**ATP synthase peripheral stalk subunit OSCP, mitochondrial (ATP5PO) in Sus scrofa**

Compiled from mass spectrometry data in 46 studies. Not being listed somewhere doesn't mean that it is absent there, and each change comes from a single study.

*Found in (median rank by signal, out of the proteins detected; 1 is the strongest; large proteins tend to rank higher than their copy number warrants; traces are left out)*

  heart  no. 69 of 1700 (3 studies, 26 to 95)
  proximal colon  no. 110 of 3500 (1 study)
  heart left ventricle  no. 96 of 2400 (2 studies, 75 to 120)
  cecum  no. 120 of 3500 (1 study)
  caudate nucleus  no. 160 of 5100 (1 study)
  kidney  no. 150 of 3300 (1 study)
  anterior pituitary cells  no. 240 of 6400 (1 study)
  heart  no. 120 of 1400 (1 study)
  skeletal muscle (thigh)  no. 130 of 1700 (1 study)
  retina  no. 85 of 610 (3 studies, 63 to 200)
  sperm  no. 140 of 1700 (1 study)
  sperm  no. 140 of 1500 (2 studies, 120 to 160)
  skeletal muscle (upper arm)  no. 140 of 1600 (1 study)
  pancreatic ductal organoids  no. 340 of 8300 (1 study)
  cerebral cortex  no. 260 of 4600 (1 study)
  duodenum  no. 230 of 3500 (1 study)
  skeletal muscle  no. 170 of 1800 (4 studies, 150 to 230)
  liver  no. 260 of 3700 (2 studies, 200 to 310)
  pituitary gland  no. 330 of 6400 (1 study)
  bladder urothelium  no. 98 of 490 (1 study)
  jejunum  no. 260 of 3500 (1 study)
  pancreas  no. 360 of 6500 (2 studies, 260 to 470)
  vocal fold  no. 200 of 1600 (1 study)
  ileum  no. 300 of 3300 (1 study)
  lung  no. 410 of 4600 (1 study)
  stomach pylorus  no. 340 of 3000 (1 study)
  IPEC-J2 cells (Sus scrofa with Salmonella enterica)  no. 280 of 2100 (1 study)
  longissimus dorsi muscle  no. 440 of 5100 (1 study)
  distal colon  no. 360 of 3200 (1 study)
  IPEC-J2 cells  no. 290 of 2000 (1 study)
  granulosa cells  no. 400 of 3700 (2 studies, 320 to 480)
  triceps brachii muscle  no. 210 of 950 (1 study)
  glomerulus  no. 270 of 1400 (1 study)
  adenohypophysis  no. 400 of 2600 (1 study)
  biceps femoris muscle  no. 240 of 910 (1 study)
  muscle satellite cells  no. 440 of 2700 (1 study)
  lung  no. 560 of 4200 (2 studies, 530 to 580)
  lung lower lobe  no. 550 of 3200 (1 study)
  stomach fundus  no. 490 of 2400 (1 study)
  lung upper lobe  no. 590 of 2900 (1 study)
  airway leukocytes  no. 580 of 2400 (1 study)
  liver  no. 470 of 1500 (1 study)
  jejunum  no. 500 of 1300 (1 study)
  breast  no. 770 of 2200 (1 study)
  jejunum (Sus scrofa domesticus with Porcine epidemic diarrhea virus)  no. 600 of 1300 (1 study)
  skeletal muscle  no. 490 of 780 (1 study)
  endometrium  no. 1300 of 5100 (1 study)
  oocytes  no. 1000 of 1700 (1 study)
  fermented sausage (Sus scrofa with Lactococcus lactis)  no. 1200 of 1900 (1 study)

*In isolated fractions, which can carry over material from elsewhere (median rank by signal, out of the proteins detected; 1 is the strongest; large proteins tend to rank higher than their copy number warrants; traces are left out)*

  liver, microsomes  no. 34 of 240 (1 study)
  gastric parietal cells, stimulation-associated vesicles  no. 120 of 2400 (1 study)
  stomach, extracellular matrix  no. 87 of 560 (1 study)
  gastric parietal cells, tubulovesicles  no. 210 of 2400 (1 study)
  liver, microsomes  no. 300 of 1600 (1 study)

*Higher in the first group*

  longissimus dorsi muscle of large-body Lijiang pigs; 6 months vs 0 months old, large-body Lijiang pigs: 2× (n=3)

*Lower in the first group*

  skeletal muscle of domestic pigs; DMD exon 52 deletion vs wild type, younger than 1 week: 2× (n=4)
  skeletal muscle (tibialis cranialis) of 3.5-month-old pigs; Duchenne muscular dystrophy model (DMD exon 52 deletion) vs wild type: 2× (n=3)